Plasmodium falciparum PF3D7_1346600 DUF6827 domain-containing protein

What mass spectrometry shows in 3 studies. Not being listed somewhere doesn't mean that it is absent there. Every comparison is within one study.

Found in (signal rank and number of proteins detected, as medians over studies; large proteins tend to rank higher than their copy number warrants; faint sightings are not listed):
  cultured cells  no. 1300 of 4100 (1 study)
  stage V gametocytes  no. 1200 of 2300 (1 study)
  gametocytes  no. 1800 of 4300 (1 study)
  cultured cells (Plasmodium falciparum with Homo sapiens)  no. 1500 of 2600 (1 study)

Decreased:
  GD1 knockout vs wild type, day 5 — Plasmodium falciparum gametocytes in cultured human red blood cells — 1.8x (n=5)